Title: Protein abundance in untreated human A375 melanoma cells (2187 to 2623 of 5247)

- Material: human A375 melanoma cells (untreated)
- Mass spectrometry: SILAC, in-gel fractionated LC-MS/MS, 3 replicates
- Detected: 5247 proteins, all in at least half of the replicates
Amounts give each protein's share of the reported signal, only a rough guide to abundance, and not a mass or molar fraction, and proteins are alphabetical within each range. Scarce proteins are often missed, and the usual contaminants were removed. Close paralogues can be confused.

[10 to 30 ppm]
- ATP-binding cassette sub-family B member 6 (ABCB6)
- Iron-sulfur clusters transporter ABCB7, mitochondrial (ABCB7)
- ATP-binding cassette sub-family D member 1 (ABCD1)
- Abl interactor 1 (ABI1)
- Active breakpoint cluster region-related protein (ABR)
- Costars family protein ABRACL (ABRACL)
- Peroxisomal acyl-coenzyme A oxidase 1 (ACOX1)
- Acetyl-coenzyme A synthetase 2-like, mitochondrial (ACSS1)
- Acyl-CoA synthetase short-chain family member 3, mitochondrial (ACSS3)
- Adenosine deaminase (ADA)
- Alpha-adducin (ADD1)
- Adhesion G protein-coupled receptor E5 (ADGRE5)
- Glycogen debranching enzyme (AGL)
- 1-acyl-sn-glycerol-3-phosphate acyltransferase epsilon (AGPAT5)
- A-kinase anchor protein 9 (AKAP9)
- Aldo-keto reductase family 1 member D1 (AKR1D1)
- Aldehyde dehydrogenase family 16 member A1 (ALDH16A1)
- Mineralization regulator ANKH (ANKH)
- Ankyrin repeat domain-containing protein 17 (ANKRD17)
- AP-1 complex subunit sigma-2 (AP1S2)
- DCC-interacting protein 13-alpha (APPL1)
- ADP-ribosylation factor 5 (ARF5)
- Brefeldin A-inhibited guanine nucleotide-exchange protein 2 (ARFGEF2)
- Rho GTPase-activating protein 35 (ARHGAP35)
- Rho guanine nucleotide exchange factor 11 (ARHGEF11)
- AT-rich interactive domain-containing protein 1A (ARID1A)
- E3 ubiquitin-protein ligase ARIH1 (ARIH1)
- Armadillo repeat-containing protein 10 (ARMC10)
- Actin-related protein 2/3 complex subunit 1A (ARPC1A)
- Acid ceramidase (ASAH1)
- Activating signal cointegrator 1 complex subunit 1 (ASCC1)
- Atlastin-2 (ATL2)
- Serine-protein kinase ATM (ATM)
- V-type proton ATPase subunit D (ATP6V1D)
- BRISC and BRCA1-A complex member 1 (BABAM1)
- BRISC and BRCA1-A complex member 2 (BABAM2)
- Bcl-2-like protein 13 (BCL2L13)
- BET1 homolog (BET1)
- Protein bicaudal D homolog 2 (BICD2)
- BH3-interacting domain death agonist (BID)
- Dual E2 ubiquitin-conjugating enzyme/E3 ubiquitin-protein ligase BIRC6 (BIRC6)
- RecQ-like DNA helicase BLM (BLM)
- Protein BRICK1 (BRK1)
- Protein BUD31 homolog (BUD31)
- UPF0696 protein C11orf68 (C11orf68)
- Calcium/calmodulin-dependent protein kinase type II subunit delta (CAMK2D)
- Calcium-regulated heat-stable protein 1 (CARHSP1)
- Caveolae-associated protein 1 (CAVIN1)
- Coiled-coil domain-containing protein 43 (CCDC43)
- CD2-associated protein (CD2AP)
- CD2 antigen cytoplasmic tail-binding protein 2 (CD2BP2)
- Cell division cycle protein 16 homolog (CDC16)
- Serine/threonine-protein kinase MRCK beta (CDC42BPB)
- CDP-diacylglycerol--inositol 3-phosphatidyltransferase (CDIPT)
- Cyclin-dependent kinase 9 (CDK9)
- Coiled-coil-helix-coiled-coil-helix domain-containing protein 2 (CHCHD2/CHCHD2P9)
- Chromodomain-helicase-DNA-binding protein 1 (CHD1)
- Chitinase domain-containing protein 1 (CHID1)
- Charged multivesicular body protein 1b (CHMP1B)
- Charged multivesicular body protein 2b (CHMP2B)
- Probable cytosolic iron-sulfur protein assembly protein CIAO1 (CIAO1)
- Cytosolic iron-sulfur assembly component 2A (CIAO2A)
- CDGSH iron-sulfur domain-containing protein 1 (CISD1)
- CLIP-associating protein 1 (CLASP1)
- N-acylneuraminate cytidylyltransferase (CMAS)
- Cap-specific mRNA (nucleoside-2'-O-)-methyltransferase 1 (CMTR1)
- CCR4-NOT transcription complex subunit 9 (CNOT9)
- Protein canopy homolog 3 (CNPY3)
- Contactin-associated protein 1 (CNTNAP1)
- Conserved oligomeric Golgi complex subunit 1 (COG1)
- Conserved oligomeric Golgi complex subunit 4 (COG4)
- Collagen alpha-2(IV) chain (COL4A2)
- COP9 signalosome complex subunit 5 (COPS5)
- Cytochrome c oxidase subunit 7A2-like, mitochondrial (COX7A2L)
- Cleavage and polyadenylation specificity factor subunit 2 (CPSF2)
- Rootletin (CROCC)
- Cleavage stimulation factor subunit 1 (CSTF1)
- Cystathionine gamma-lyase (CTH)
- Cathepsin Z (CTSZ)
- Cullin-5 (CUL5)
- Spliceosome-associated protein CWC15 homolog (CWC15)
- Cytohesin-2 (CYTH2)
- DDB1- and CUL4-associated factor 1 (DCAF1)
- Deoxycytidine kinase (DCK)
- Dynactin subunit 4 (DCTN4)
- L-xylulose reductase (DCXR)
- Protein DDI1 homolog 2 (DDI2)
- ATP-dependent RNA helicase DDX18 (DDX18)
- ATP-dependent RNA helicase DDX24 (DDX24)
- Probable ATP-dependent RNA helicase DDX41 (DDX41)
- ATP-dependent RNA helicase DDX50 (DDX50)
- ATP-dependent RNA helicase DDX54 (DDX54)
- Derlin-1 (DERL1)
- Dehydrogenase/reductase SDR family member 4 (DHRS4)
- Pre-mRNA-splicing factor ATP-dependent RNA helicase DHX16 (DHX16)
- H/ACA ribonucleoprotein complex subunit DKC1 (DKC1)
- DnaJ homolog subfamily C member 5 (DNAJC5)
- Dedicator of cytokinesis protein 5 (DOCK5)
- Deoxyhypusine hydroxylase (DOHH)
- Protein Dr1 (DR1)
- Dual specificity protein phosphatase 12 (DUSP12)
- 3-beta-hydroxysteroid-Delta(8),Delta(7)-isomerase (EBP)
- Elongation factor-like GTPase 1 (EFL1)
- EH domain-containing protein 3 (EHD3)
- Engulfment and cell motility protein 1 (ELMO1)
- Elongator complex protein 2 (ELP2)
- Elongator complex protein 3 (ELP3)
- ER membrane protein complex subunit 3 (EMC3)
- Echinoderm microtubule-associated protein-like 3 (EML3)
- Endonuclease domain-containing 1 protein (ENDOD1)
- Gamma-enolase (ENO2)
- Beta-enolase (ENO3)
- Epiplakin (EPPK1)
- Epidermal growth factor receptor kinase substrate 8 (EPS8)
- GTPase Era, mitochondrial (ERAL1)
- ELKS/Rab6-interacting/CAST family member 1 (ERC1)
- ERI1 exoribonuclease 3 (ERI3)
- Exocyst complex component 4 (EXOC4)
- Exocyst complex component 7 (EXOC7)
- Exosome complex component CSL4 (EXOSC1)
- Exosome complex component RRP4 (EXOSC2)
- Exosome complex component RRP42 (EXOSC7)
- Oxaloacetate tautomerase FAHD1, mitochondrial (FAHD1)
- Protein NOXP20 (FAM114A1)
- Protein FAM114A2 (FAM114A2)
- Protein FAM136A (FAM136A)
- Protein FAM98A (FAM98A)
- Fanconi anemia group I protein (FANCI)
- Ferrochelatase, mitochondrial (FECH)
- Formin-like protein 2 (FMNL2)
- Fibronectin type-III domain-containing protein 3A (FNDC3A)
- Forkhead box protein K1 (FOXK1)
- Protein furry homolog-like (FRYL)
- pre-rRNA 2'-O-ribose RNA methyltransferase FTSJ3 (FTSJ3)
- FUN14 domain-containing protein 2 (FUNDC2)
- Lysosomal alpha-glucosidase (GAA)
- Gamma-aminobutyric acid receptor-associated protein-like 2 (GABARAPL2)
- H/ACA ribonucleoprotein complex subunit 1 (GAR1)
- GRIP and coiled-coil domain-containing protein 2 (GCC2)
- Glutamate--cysteine ligase catalytic subunit (GCLC)
- Glycine cleavage system H protein, mitochondrial (GCSH)
- Glutaredoxin-2, mitochondrial (GLRX2)
- Glutaredoxin-related protein 5, mitochondrial (GLRX5)
- Guanine nucleotide-binding protein G(i) subunit alpha-3 (GNAI3)
- Golgi integral membrane protein 4 (GOLIM4)
- Glycerol-3-phosphate dehydrogenase 1-like protein (GPD1L)
- G-patch domain and KOW motifs-containing protein (GPKOW)
- Gasdermin-D (GSDMD)
- Glutathione S-transferase Mu 1 (GSTM1)
- General transcription factor 3C polypeptide 1 (GTF3C1)
- GTP-binding protein 10 (GTPBP10)
- Histone H1.1 (H1-1)
- Hydroxyacylglutathione hydrolase, mitochondrial (HAGH)
- Histidine--tRNA ligase, mitochondrial (HARS2)
- HCLS1-associated protein X-1 (HAX1)
- Haloacid dehalogenase-like hydrolase domain-containing protein 2 (HDHD2)
- Probable E3 ubiquitin-protein ligase HERC4 (HERC4)
- HLA class I histocompatibility antigen, C alpha chain (HLA-C)
- Protein Hook homolog 3 (HOOK3)
- Heat shock 70 kDa protein 4L (HSPA4L)
- Immediate early response 3-interacting protein 1 (IER3IP1)
- Immunoglobulin-binding protein 1 (IGBP1)
- Protein Red (IK)
- Integrin-linked kinase-associated serine/threonine phosphatase 2C (ILKAP)
- Integrator complex subunit 3 (INTS3)
- Importin-11 (IPO11)
- Insulin receptor substrate 2 (IRS2)
- Interferon-stimulated gene 20 kDa protein (ISG20)
- Integrin alpha-3 (ITGA3)
- Integrin alpha-6 (ITGA6)
- Bifunctional arginine demethylase and lysyl-hydroxylase JMJD6 (JMJD6)
- Kinesin-like protein KIF2A (KIF2A)
- Kinetochore-associated protein 1 (KNTC1)
- Keratin, type I cytoskeletal 18 (KRT18)
- Ladinin-1 (LAD1)
- Laminin subunit gamma-1 (LAMC1)
- LanC-like protein 2 (LANCL2)
- La-related protein 4 (LARP4)
- Lysophosphatidylcholine acyltransferase 1 (LPCAT1)
- Lysophosphatidylcholine acyltransferase 2 (LPCAT2)
- Large subunit GTPase 1 homolog (LSG1)
- U6 snRNA-associated Sm-like protein LSm1 (LSM1)
- Protein LSM12 (LSM12)
- Mitotic spindle assembly checkpoint protein MAD1 (MAD1L1)
- Mitotic spindle assembly checkpoint protein MAD2A (MAD2L1)
- Dolichyl-diphosphooligosaccharide--protein glycosyltransferase subunit MAGT1 (MAGT1)
- Mitogen-activated protein kinase 14 (MAPK14)
- Acyl-coenzyme A thioesterase MBLAC2 (MBLAC2)
- Membrane-bound acylglycerophosphatidylinositol O-acyltransferase MBOAT7 (MBOAT7)
- Malignant T-cell-amplified sequence 1 (MCTS1)
- Calcium uniporter protein, mitochondrial (MCU)
- Methionine aminopeptidase 1 (METAP1)
- Lactadherin (MFGE8)
- Mitofusin-2 (MFN2)
- MICOS complex subunit MIC13 (MICOS13)
- Corrinoid adenosyltransferase MMAB (MMAB)
- Protein MON2 homolog (MON2)
- Mortality factor 4-like protein 1 (MORF4L1)
- Motile sperm domain-containing protein 2 (MOSPD2)
- Mitochondrial pyruvate carrier 2 (MPC2)
- Large ribosomal subunit protein uL1m (MRPL1)
- Large ribosomal subunit protein uL14m (MRPL14)
- Large ribosomal subunit protein bL17m (MRPL17)
- Large ribosomal subunit protein uL18m (MRPL18)
- Large ribosomal subunit protein bL20m (MRPL20)
- Large ribosomal subunit protein uL22m (MRPL22)
- Large ribosomal subunit protein uL24m (MRPL24)
- Large ribosomal subunit protein bL27m (MRPL27)
- Large ribosomal subunit protein uL29m (MRPL47)
- Large ribosomal subunit protein mL48 (MRPL48)
- Large ribosomal subunit protein bL9m (MRPL9)
- Small ribosomal subunit protein uS3m (MRPS24)
- Small ribosomal subunit protein bS1m (MRPS28)
- RNA-binding protein Musashi homolog 2 (MSI2)
- Mitochondrial carrier homolog 1 (MTCH1)
- N-alpha-acetyltransferase 16, NatA auxiliary subunit (NAA16)
- NGFI-A-binding protein 2 (NAB2)
- Neural cell adhesion molecule 1 (NCAM1)
- Protein NDRG3 (NDRG3)
- NADH dehydrogenase [ubiquinone] 1 alpha subcomplex subunit 7 (NDUFA7)
- NADH dehydrogenase [ubiquinone] 1 beta subcomplex subunit 3 (NDUFB3)
- NADH dehydrogenase [ubiquinone] 1 beta subcomplex subunit 9 (NDUFB9)
- NADH dehydrogenase [ubiquinone] iron-sulfur protein 7, mitochondrial (NDUFS7)
- NADH dehydrogenase [ubiquinone] flavoprotein 3, mitochondrial (NDUFV3)
- Neurofilament light polypeptide (NEFL)
- Serine/threonine-protein kinase Nek7 (NEK7)
- Ribosome quality control complex subunit NEMF (NEMF)
- Nuclear factor NF-kappa-B p105 subunit (NFKB1)
- Cysteine desulfurase (NFS1)
- Protein NipSnap homolog 2 (NIPSNAP2)
- Deaminated glutathione amidase (NIT1)
- NF-kappa-B-repressing factor (NKRF)
- Notchless protein homolog 1 (NLE1)
- Nucleoside diphosphate kinase 3 (NME3)
- Nucleolar complex protein 4 homolog (NOC4L)
- Ribosome biogenesis protein NOP53 (NOP53)
- Nucleolar protein 58 (NOP58)
- Ribosyldihydronicotinamide dehydrogenase [quinone] (NQO2)
- Neuropilin-2 (NRP2)
- Cytosolic 5'-nucleotidase 3A (NT5C3A)
- 5'-nucleotidase domain-containing protein 2 (NT5DC2)
- N-terminal Xaa-Pro-Lys N-methyltransferase 1 (NTMT1)
- Cytosolic Fe-S cluster assembly factor NUBP1 (NUBP1)
- Cytosolic Fe-S cluster assembly factor NUBP2 (NUBP2)
- NudC domain-containing protein 1 (NUDCD1)
- Nuclear pore complex protein Nup133 (NUP133)
- Nuclear pore complex protein Nup160 (NUP160)
- Nucleoporin NUP188 (NUP188)
- Nuclear pore complex protein Nup214 (NUP214)
- Nucleoporin NUP35 (NUP35)
- Nuclear pore glycoprotein p62 (NUP62)
- Nuclear pore complex protein Nup85 (NUP85)
- Prolyl 3-hydroxylase OGFOD1 (OGFOD1)
- Mitochondrial inner membrane protein OXA1L (OXA1L)
- Endoplasmic reticulum protein SC65 (P3H4)
- Pre-B-cell leukemia transcription factor-interacting protein 1 (PBXIP1)
- PCI domain-containing protein 2 (PCID2)
- Pericentriolar material 1 protein (PCM1)
- Choline-phosphate cytidylyltransferase A (PCYT1A/PCYT1B)
- Programmed cell death protein 4 (PDCD4)
- PDZ and LIM domain protein 1 (PDLIM1)
- Pyruvate dehydrogenase phosphatase regulatory subunit, mitochondrial (PDPR)
- PHD finger-like domain-containing protein 5A (PHF5A)
- GPI-anchor transamidase (PIGK)
- Phosphatidylinositol 4-phosphate 3-kinase C2 domain-containing subunit alpha (PIK3C2A)
- Serine/threonine-protein kinase N1 (PKN1)
- Cytosolic phospholipase A2 (PLA2G4A)
- Putative phospholipase B-like 2 (PLBD2)
- 1-phosphatidylinositol 4,5-bisphosphate phosphodiesterase eta-1 (PLCH1)
- Pyridoxal phosphate homeostasis protein (PLPBP)
- Pleiotropic regulator 1 (PLRG1)
- Plexin-B2 (PLXNB2)
- Podocalyxin (PODXL)
- Protein O-glucosyltransferase 2 (POGLUT2)
- DNA polymerase delta catalytic subunit (POLD1)
- Polymerase delta-interacting protein 3 (POLDIP3)
- DNA-directed RNA polymerase III subunit RPC3 (POLR3C)
- Peptidyl-prolyl cis-trans isomerase E (PPIE)
- Peptidyl-prolyl cis-trans isomerase-like 3 (PPIL3)
- Serine/threonine-protein phosphatase 1 regulatory subunit 10 (PPP1R10)
- Phostensin (PPP1R18)
- Nuclear inhibitor of protein phosphatase 1 (PPP1R8)
- Calcineurin subunit B type 1 (PPP3R1)
- Serine/threonine-protein phosphatase 4 regulatory subunit 3A (PPP4R3A)
- Serine/threonine-protein phosphatase 6 catalytic subunit (PPP6C)
- Peptidylprolyl isomerase domain and WD repeat-containing protein 1 (PPWD1)
- Polyglutamine-binding protein 1 (PQBP1)
- 5'-AMP-activated protein kinase catalytic subunit alpha-1 (PRKAA1)
- Serine/threonine-protein kinase PRP4 homolog (PRP4K)
- Pre-mRNA-splicing factor 38B (PRPF38B)
- Paired mesoderm homeobox protein 1 (PRRX1)
- Proteasome subunit beta type-8 (PSMB8)
- 26S proteasome non-ATPase regulatory subunit 10 (PSMD10)
- Proteasome inhibitor PI31 subunit (PSMF1)
- Proteasome assembly chaperone 4 (PSMG4)
- Focal adhesion kinase 1 (PTK2)
- Phosphatidylglycerophosphatase and protein-tyrosine phosphatase 1 (PTPMT1)
- Partner of Y14 and mago (PYM1)
- Sulfhydryl oxidase 2 (QSOX2)
- Queuine tRNA-ribosyltransferase catalytic subunit 1 (QTRT1)
- Queuine tRNA-ribosyltransferase accessory subunit 2 (QTRT2)
- Ras-related protein Rab-34 (RAB34)
- Ras-related protein Rab-4A (RAB4A)
- RNA guanine-N7 methyltransferase activating subunit (RAMAC)
- Ras-related protein Rap-2b (RAP2B)
- Ras GTPase-activating protein 3 (RASA3)
- Ribonucleoprotein PTB-binding 1 (RAVER1)
- RNA-binding protein 15 (RBM15)
- Splicing factor 45 (RBM17)
- RNA-binding protein 27 (RBM27)
- Transcription factor p65 (RELA)
- RAB11-binding protein RELCH (RELCH)
- Serine/threonine-protein kinase RIO1 (RIOK1)
- E3 ubiquitin-protein ligase RING2 (RNF2)
- RNA-binding protein with serine-rich domain 1 (RNPS1)
- Replication protein A 14 kDa subunit (RPA3)
- Ribulose-phosphate 3-epimerase (RPE)
- Putative ribosomal protein eL39-like 5 (RPL39P5/RPL39)
- Ras-related GTP-binding protein C (RRAGC/RRAGD)
- Ras-related protein R-Ras (RRAS)
- Ribosomal RNA processing protein 1 homolog B (RRP1B)
- U3 small nucleolar RNA-interacting protein 2 (RRP9)
- Ribosomal L1 domain-containing protein 1 (RSL1D1)
- RWD domain-containing protein 1 (RWDD1)
- Protein S100-A16 (S100A16)
- Protein SAAL1 (SAAL1)
- Secretory carrier-associated membrane protein 1 (SCAMP1)
- Stromal cell-derived factor 2-like protein 1 (SDF2L1)
- Nucleoporin SEH1 (SEH1L)
- Protein sel-1 homolog 1 (SEL1L)
- Selenoprotein H (SELENOH)
- Selenide, water dikinase 1 (SEPHS1)
- Serpin B8 (SERPINB8)
- Splicing factor 3B subunit 4 (SF3B4)
- Secreted frizzled-related protein 1 (SFRP1)
- Sphingosine-1-phosphate lyase 1 (SGPL1)
- Leucine-rich repeat protein SHOC-2 (SHOC2)
- Sodium-dependent phosphate transporter 1 (SLC20A1)
- Mitochondrial ornithine transporter 1 (SLC25A15)
- ADP/ATP translocase 1 (SLC25A4)
- Solute carrier family 2, facilitated glucose transporter member 1 (SLC2A1)
- Zinc transporter 7 (SLC30A7)
- Sodium/myo-inositol cotransporter (SLC5A3)
- Sodium-dependent neutral amino acid transporter B(0)AT2 (SLC6A15)
- Mothers against decapentaplegic homolog 2 (SMAD2)
- Stromal membrane-associated protein 2 (SMAP2)
- SWI/SNF-related matrix-associated actin-dependent regulator of chromatin subfamily A member 5 (SMARCA5)
- Survival of motor neuron-related-splicing factor 30 (SMNDC1)
- Synaptosomal-associated protein 29 (SNAP29)
- SNARE-associated protein Snapin (SNAPIN)
- Beta-1-syntrophin (SNTB1)
- Extracellular superoxide dismutase [Cu-Zn] (SOD3)
- Protein SON (SON)
- Signal peptidase complex subunit 1 (SPCS1)
- Maspardin (SPG21)
- Steroid receptor RNA activator 1 (SRA1)
- Splicing regulatory glutamine/lysine-rich protein 1 (SREK1)
- Cohesin subunit SA-2 (STAG2)
- Stromal interaction molecule 1 (STIM1)
- Striatin (STRN)
- Syntaxin-12 (STX12)
- Syntaxin-4 (STX4)
- Syntaxin-binding protein 1 (STXBP1)
- Synaptogyrin-2 (SYNGR2)
- TATA-binding protein-associated factor 2N (TAF15)
- TBC1 domain family member 15 (TBC1D15)
- TBC1 domain family member 4 (TBC1D4)
- Tudor domain-containing protein 6 (TDRD6)
- Telomeric repeat-binding factor 2-interacting protein 1 (TERF2IP)
- Testis-expressed protein 264 (TEX264)
- tRNA (32-2'-O)-methyltransferase regulator THADA (THADA)
- THO complex subunit 1 (THOC1)
- THO complex subunit 6 (THOC6)
- THUMP domain-containing protein 1 (THUMPD1)
- tRNA (guanine(6)-N(2))-methyltransferase THUMP3 (THUMPD3)
- Mitochondrial import inner membrane translocase subunit Tim13 (TIMM13)
- Mitochondrial import inner membrane translocase subunit Tim21 (TIMM21)
- Mitochondrial import inner membrane translocase subunit Tim23 (TIMM23/TIMM23B)
- Mitochondrial import inner membrane translocase subunit Tim8 A (TIMM8A)
- Mitochondrial import inner membrane translocase subunit Tim9 (TIMM9)
- Tight junction-associated protein 1 (TJAP1)
- Tight junction protein 2 (TJP2)
- Calcium load-activated calcium channel (TMCO1)
- Transmembrane emp24 domain-containing protein 1 (TMED1)
- Transmembrane protein 126A (TMEM126A)
- Transmembrane protein 70, mitochondrial (TMEM70)
- Thiol S-methyltransferase TMT1B (TMT1B)
- Transportin-2 (TNPO2)
- Toll-interacting protein (TOLLIP)
- Torsin-1A-interacting protein 2 (TOR1AIP2)
- TP53-binding protein 1 (TP53BP1)
- Trophoblast glycoprotein (TPBG)
- Transformer-2 protein homolog alpha (TRA2A)
- TRIO and F-actin-binding protein (TRIOBP)
- Thyroid receptor-interacting protein 11 (TRIP11)
- E3 ubiquitin-protein ligase TRIP12 (TRIP12)
- Thyroid receptor-interacting protein 6 (TRIP6)
- Transient receptor potential cation channel subfamily V member 2 (TRPV2)
- Transformation/transcription domain-associated protein (TRRAP)
- Pseudouridylate synthase TRUB1 (TRUB1)
- Tetratricopeptide repeat protein 9C (TTC9C)
- Dolichyl-diphosphooligosaccharide--protein glycosyltransferase subunit TUSC3 (TUSC3)
- Gamma-taxilin (TXLNG)
- Ubiquitin-conjugating enzyme E2 H (UBE2H)
- Ubiquitin-conjugating enzyme E2 variant 2 (UBE2V2)
- Ubiquitin-conjugating enzyme E2 Z (UBE2Z)
- Ubiquitin conjugation factor E4 A (UBE4A)
- Ubiquilin-2 (UBQLN2)
- E3 ubiquitin-protein ligase UBR1 (UBR1)
- Ubiquitin carboxyl-terminal hydrolase 11 (USP11)
- Ubiquitin carboxyl-terminal hydrolase 47 (USP47)
- Ubiquitin carboxyl-terminal hydrolase 8 (USP8)
- Small subunit processome component 20 homolog (UTP20)
- Protein virilizer homolog (VIRMA)
- Vacuolar ATPase assembly integral membrane protein VMA21 (VMA21)
- Intermembrane lipid transfer protein VPS13D (VPS13D)
- Vacuolar protein-sorting-associated protein 25 (VPS25)
- Vacuolar protein sorting-associated protein 28 homolog (VPS28)
- Vacuolar protein-sorting-associated protein 36 (VPS36)
- Vacuolar protein sorting-associated protein 45 (VPS45)
- Serine/threonine-protein kinase VRK1 (VRK1)
- WASH complex subunit 4 (WASHC4)
- Actin nucleation-promoting factor WASL (WASL)
- WD repeat-containing protein 26 (WDR26)
- Serine/threonine-protein kinase WNK1 (WNK1)
- ATPase WRNIP1 (WRNIP1)
- Pre-mRNA-splicing factor SYF1 (XAB2)
- DNA repair protein XRCC1 (XRCC1)
- 5'-3' exoribonuclease 1 (XRN1)
- Xylulose kinase (XYLB)
- Tyrosine--tRNA ligase, mitochondrial (YARS2)
- Protein YIF1B (YIF1B)
- Threonylcarbamoyl-AMP synthase (YRDC)
- 3'-5' RNA helicase YTHDC2 (YTHDC2)
- YTH domain-containing family protein 3 (YTHDF3)
- Zinc finger CCHC domain-containing protein 8 (ZCCHC8)
- Zinc finger RNA-binding protein (ZFR)